**Sus scrofa surfeit locus protein 4 (XP_020926787.1)**

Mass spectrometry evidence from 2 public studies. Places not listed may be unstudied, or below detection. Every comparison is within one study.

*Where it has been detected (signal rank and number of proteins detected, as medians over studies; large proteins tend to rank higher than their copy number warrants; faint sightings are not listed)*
muscle satellite cells	rank 640 of 2700 (1 study)
skeletal muscle (thigh)	rank 870 of 1700 (1 study)
skeletal muscle	rank 1100 of 2100 (1 study)
skeletal muscle (upper arm)	rank 1000 of 1600 (1 study)